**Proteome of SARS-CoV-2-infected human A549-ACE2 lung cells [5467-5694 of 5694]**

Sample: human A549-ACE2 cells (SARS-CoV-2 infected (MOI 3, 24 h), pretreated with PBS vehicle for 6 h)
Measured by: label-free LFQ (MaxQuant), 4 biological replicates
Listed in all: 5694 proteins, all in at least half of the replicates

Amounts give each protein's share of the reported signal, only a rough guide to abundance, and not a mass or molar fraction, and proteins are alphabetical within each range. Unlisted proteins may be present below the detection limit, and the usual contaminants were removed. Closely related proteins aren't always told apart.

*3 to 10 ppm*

| gene | protein |
| --- | --- |
| ABCD4 | Lysosomal cobalamin transporter ABCD4 |
| ABL2 | Tyrosine-protein kinase ABL2 |
| ACAP2 | Arf-GAP with coiled-coil, ANK repeat and PH domain-containing protein 2 |
| ACTR8 | Actin-related protein 8 |
| AGA | N(4)-(beta-N-acetylglucosaminyl)-L-asparaginase |
| AGO1/AGO4 | Protein argonaute-1 |
| AHCYL2 | Adenosylhomocysteinase 3 |
| AJUBA | LIM domain-containing protein ajuba |
| ALG10/ALG10B | Dol-P-Glc:Glc(2)Man(9)GlcNAc(2)-PP-Dol alpha-1,2-glucosyltransferase |
| ARMC8 | Armadillo repeat-containing protein 8 |
| ATAD2B | ATPase family AAA domain-containing protein 2B |
| ATM | Serine-protein kinase ATM |
| B4GAT1 | Beta-1,4-glucuronyltransferase 1 |
| BAK1 | Bcl-2 homologous antagonist/killer |
| BEND3 | BEN domain-containing protein 3 |
| BET1L | BET1-like protein |
| BTN2A1 | Butyrophilin subfamily 2 member A1 |
| C1orf174 | UPF0688 protein C1orf174 |
| C2orf76 | UPF0538 protein C2orf76 |
| CA13 | Carbonic anhydrase 13 |
| CACNA2D1 | Voltage-dependent calcium channel subunit alpha-2/delta-1 |
| CCDC186 | Coiled-coil domain-containing protein 186 |
| CCDC61 | Centrosomal protein CCDC61 |
| CCDC91 | Coiled-coil domain-containing protein 91 |
| CD58 | Lymphocyte function-associated antigen 3 |
| CDCA2 | Cell division cycle-associated protein 2 |
| CDH4 | Cadherin-4 |
| CDK7 | Cyclin-dependent kinase 7 |
| CEP170B | Centrosomal protein of 170 kDa protein B |
| CHDH | Choline dehydrogenase, mitochondrial |
| CHKA | Choline kinase alpha |
| CLCN3 | H(+)/Cl(-) exchange transporter 3 |
| CLK1 | Dual specificity protein kinase CLK1 |
| CLK4 | Dual specificity protein kinase CLK4 |
| COL4A1 | Collagen alpha-1(IV) chain |
| CPNE8 | Copine-8 |
| CRELD2 | Protein disulfide isomerase CRELD2 |
| CROT | Peroxisomal carnitine O-octanoyltransferase |
| CSNK1G3 | Casein kinase I isoform gamma-3 |
| DENND5B | DENN domain-containing protein 5B |
| DFFB | DNA fragmentation factor subunit beta |
| DHX40 | Probable ATP-dependent RNA helicase DHX40 |
| DIAPH3 | Protein diaphanous homolog 3 |
| DMAC2 | Distal membrane-arm assembly complex protein 2 |
| DNAAF2 | Protein kintoun |
| DNASE2 | Deoxyribonuclease-2-alpha |
| DPH1 | 2-(3-amino-3-carboxypropyl)histidine synthase subunit 1 |
| DPH2 | 2-(3-amino-3-carboxypropyl)histidine synthase subunit 2 |
| DPH6 | Diphthine--ammonia ligase |
| EAPP | E2F-associated phosphoprotein |
| ELOA | Elongin-A |
| ERICH1 | Glutamate-rich protein 1 |
| EXD2 | Exonuclease 3'-5' domain-containing protein 2 |
| FAM168A | Protein FAM168A |
| FAM210A | Protein FAM210A |
| FAM219A | Protein FAM219A |
| FANCG | Fanconi anemia group G protein |
| FARP2 | FERM, ARHGEF and pleckstrin domain-containing protein 2 |
| FBXO38 | F-box only protein 38 |
| FBXW11 | F-box/WD repeat-containing protein 11 |
| FEM1B | Protein fem-1 homolog B |
| FGFR4 | Fibroblast growth factor receptor 4 |
| FHIP2B | FHF complex subunit HOOK-interacting protein 2B |
| FKBP14 | Peptidyl-prolyl cis-trans isomerase FKBP14 |
| FPGS | Folylpolyglutamate synthase, mitochondrial |
| GATB | Glutamyl-tRNA(Gln) amidotransferase subunit B, mitochondrial |
| GEN1 | Flap endonuclease GEN homolog 1 |
| GLRX2 | Glutaredoxin-2, mitochondrial |
| GMEB1 | Glucocorticoid modulatory element-binding protein 1 |
| GPALPP1 | GPALPP motifs-containing protein 1 |
| GPR108 | Protein GPR108 |
| GTF2H3 | General transcription factor IIH subunit 3 |
| HDAC3 | Histone deacetylase 3 |
| HERC5 | E3 ISG15--protein ligase HERC5 |
| HMGN3 | High mobility group nucleosome-binding domain-containing protein 3 |
| ICE2 | Little elongation complex subunit 2 |
| IFFO2 | Intermediate filament family orphan 2 |
| IL10RB | Interleukin-10 receptor subunit beta |
| ISCA2 | Iron-sulfur cluster assembly 2 homolog, mitochondrial |
| ITPKC | Inositol-trisphosphate 3-kinase C |
| KAT2A | Histone acetyltransferase KAT2A |
| KDM3A | Lysine-specific demethylase 3A |
| KIF13A | Kinesin-like protein KIF13A |
| KIF3C | Kinesin-like protein KIF3C |
| KIFAP3 | Kinesin-associated protein 3 |
| KLF13 | Krueppel-like factor 13 |
| LAMTOR2 | Ragulator complex protein LAMTOR2 |
| LIMA1 | LIM domain and actin-binding protein 1 |
| LRP1 | Prolow-density lipoprotein receptor-related protein 1 |
| MAP7D2 | MAP7 domain-containing protein 2 |
| MAPK7 | Mitogen-activated protein kinase 7 |
| MAPKAP1 | Target of rapamycin complex 2 subunit MAPKAP1 |
| MAU2 | MAU2 chromatid cohesion factor homolog |
| MBTPS2 | Membrane-bound transcription factor site-2 protease |
| MCRIP2 | MAPK regulated corepressor interacting protein 2 |
| MED31 | Mediator of RNA polymerase II transcription subunit 31 |
| MEGF9 | Multiple epidermal growth factor-like domains protein 9 |
| MIEF1 | Mitochondrial ribosome and complex I assembly factor AltMIEF1 |
| MNT | Max-binding protein MNT |
| MOB2 | MOB kinase activator 2 |
| MORC3 | MORC family CW-type zinc finger protein 3 |
| MPLKIP | M-phase-specific PLK1-interacting protein |
| MRPL41 | Large ribosomal subunit protein mL41 |
| MTFMT | Methionyl-tRNA formyltransferase, mitochondrial |
| MTMR14 | Phosphatidylinositol-3,5-bisphosphate 3-phosphatase MTMR14 |
| MTMR9 | Myotubularin-related protein 9 |
| MTSS2 | Protein MTSS 2 |
| MVB12A | Multivesicular body subunit 12A |
| N4BP1 | NEDD4-binding protein 1 |
| NABP2 | SOSS complex subunit B1 |
| NAT14 | Probable N-acetyltransferase 14 |
| NCBP2AS2 | Protein NCBP2AS2 |
| NEIL2 | Endonuclease 8-like 2 |
| NFKBIA | NF-kappa-B inhibitor alpha |
| NFYC | Nuclear transcription factor Y subunit gamma |
| NHS | Actin remodeling regulator NHS |
| NHSL1 | NHS-like protein 1 |
| NR2C2AP | Nuclear receptor 2C2-associated protein |
| NRG1 | Pro-neuregulin-1, membrane-bound isoform |
| NT5E | 5'-nucleotidase |
| NTS | Neurotensin/neuromedin N |
| NUDT18 | 8-oxo-dGDP phosphatase NUDT18 |
| NUDT3 | Diphosphoinositol polyphosphate phosphohydrolase 1 |
| OGFRL1 | Opioid growth factor receptor-like protein 1 |
| ORC1 | Origin recognition complex subunit 1 |
| ORMDL3 | ORM1-like protein 3 |
| OSBPL10 | Oxysterol-binding protein-related protein 10 |
| PAN3 | PAN2-PAN3 deadenylation complex subunit PAN3 |
| PAPPA | Pappalysin-1 |
| PDP1 | [Pyruvate dehydrogenase [acetyl-transferring]]-phosphatase 1, mitochondrial |
| PDXP | Chronophin |
| PEX6 | Peroxisomal ATPase PEX6 |
| PHAF1 | Phagosome assembly factor 1 |
| PHKG2 | Phosphorylase b kinase gamma catalytic chain, liver/testis isoform |
| PIGQ | Phosphatidylinositol N-acetylglucosaminyltransferase subunit Q |
| PIK3CB | Phosphatidylinositol 4,5-bisphosphate 3-kinase catalytic subunit beta isoform |
| PIK3R2 | Phosphatidylinositol 3-kinase regulatory subunit beta |
| PLEKHF2 | Pleckstrin homology domain-containing family F member 2 |
| PODXL | Podocalyxin |
| POLE | DNA polymerase epsilon catalytic subunit A |
| POLR1H | DNA-directed RNA polymerase I subunit RPA12 |
| POT1 | Protection of telomeres protein 1 |
| PPP2R2D | Serine/threonine-protein phosphatase 2A 55 kDa regulatory subunit B delta isoform |
| PRIMPOL | DNA-directed primase/polymerase protein |
| PRTFDC1 | Phosphoribosyltransferase domain-containing protein 1 |
| PTCD2 | Pentatricopeptide repeat-containing protein 2, mitochondrial |
| PYGO2 | Pygopus homolog 2 |
| RAB12 | Ras-related protein Rab-12 |
| RAB3D | Ras-related protein Rab-3D |
| RABL3 | Rab-like protein 3 |
| RANGRF | Ran guanine nucleotide release factor |
| RBM45 | RNA-binding protein 45 |
| RGS20 | Regulator of G-protein signaling 20 |
| RNF11 | RING finger protein 11 |
| RNF130 | E3 ubiquitin-protein ligase RNF130 |
| RPAP2 | Putative RNA polymerase II subunit B1 CTD phosphatase RPAP2 |
| RPUSD4 | Pseudouridylate synthase RPUSD4, mitochondrial |
| RWDD4 | RWD domain-containing protein 4 |
| SARAF | Store-operated calcium entry-associated regulatory factor |
| SEC22A | Vesicle-trafficking protein SEC22a |
| SERPINE2 | Glia-derived nexin |
| SETD1A | Histone-lysine N-methyltransferase SETD1A |
| SINHCAF | SIN3-HDAC complex-associated factor |
| SKA1 | SKA complex subunit 1 |
| SLC25A20 | Mitochondrial carnitine/acylcarnitine carrier protein |
| SLC41A3 | Solute carrier family 41 member 3 |
| SLC52A2 | Solute carrier family 52, riboflavin transporter, member 2 |
| SLC9A1 | Sodium/hydrogen exchanger 1 |
| SMAP2 | Stromal membrane-associated protein 2 |
| SNIP1 | Smad nuclear-interacting protein 1 |
| SNX33 | Sorting nexin-33 |
| SREK1IP1 | Protein SREK1IP1 |
| STARD7 | StAR-related lipid transfer protein 7, mitochondrial |
| STK38L | Serine/threonine-protein kinase 38-like |
| SUDS3 | Sin3 histone deacetylase corepressor complex component SDS3 |
| TADA3 | Transcriptional adapter 3 |
| TAF1 | Transcription initiation factor TFIID subunit 1 |
| TAF9 | Transcription initiation factor TFIID subunit 9 |
| TBC1D10A | TBC1 domain family member 10A |
| TBC1D2 | TBC1 domain family member 2A |
| TCEAL3/TCEAL6/TCEAL5 | Transcription elongation factor A protein-like 3 |
| TGIF1 | Homeobox protein TGIF1 |
| TGS1 | Trimethylguanosine synthase |
| THAP12 | 52 kDa repressor of the inhibitor of the protein kinase |
| THBS1 | Thrombospondin-1 |
| TIMM22 | Mitochondrial import inner membrane translocase subunit Tim22 |
| TK2 | Thymidine kinase 2, mitochondrial |
| TMEM185B | Transmembrane protein 185B |
| TMEM223 | Transmembrane protein 223 |
| TNRC6B | Trinucleotide repeat-containing gene 6B protein |
| TRAF6 | TNF receptor-associated factor 6 |
| TRAPPC4 | Trafficking protein particle complex subunit 4 |
| TRMU | Mitochondrial tRNA-specific 2-thiouridylase 1 |
| TSC1 | Hamartin |
| TTC7A | Tetratricopeptide repeat protein 7A |
| TTL | Tubulin--tyrosine ligase |
| TUBGCP6 | Gamma-tubulin complex component 6 |
| TUT4 | Terminal uridylyltransferase 4 |
| ULK1 | Serine/threonine-protein kinase ULK1 |
| UNC119 | Protein unc-119 homolog A |
| UXT | Protein UXT |
| VPS37B | Vacuolar protein sorting-associated protein 37B |
| WDR45 | WD repeat domain phosphoinositide-interacting protein 4 |
| WDR7 | WD repeat-containing protein 7 |
| YPEL5 | Protein yippee-like 5 |
| ZCRB1 | Zinc finger CCHC-type and RNA-binding motif-containing protein 1 |
| ZNF146 | Zinc finger protein OZF |
| ZNF451 | E3 SUMO-protein ligase ZNF451 |
| ZNF460 | Zinc finger protein 460 |
| ZNF629 | Zinc finger protein 629 |

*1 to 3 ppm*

| symbol | protein name |
| --- | --- |
| ARRDC1 | Arrestin domain-containing protein 1 |
| ARRDC3 | Arrestin domain-containing protein 3 |
| BMPR1A | Bone morphogenetic protein receptor type-1A |
| CEACAM5 | Cell adhesion molecule CEACAM5 |
| CIB1 | Calcium and integrin-binding protein 1 |
| INPP4B | Inositol polyphosphate 4-phosphatase type II |
| MLX | Max-like protein X |
| MST1R | Macrophage-stimulating protein receptor |
| MTCL2 | Microtubule cross-linking factor 2 |
| PRMT9 | Protein arginine N-methyltransferase 9 |
| RAD54B | DNA repair and recombination protein RAD54B |
| REL | Proto-oncogene c-Rel |
| STAG1 | Cohesin subunit SA-1 |
| TINF2 | TERF1-interacting nuclear factor 2 |
| TRAF7 | E3 ubiquitin-protein ligase TRAF7 |
| UBTD2 | Ubiquitin domain-containing protein 2 |
| WDR41 | WD repeat-containing protein 41 |
| ZCCHC7 | Zinc finger CCHC domain-containing protein 7 |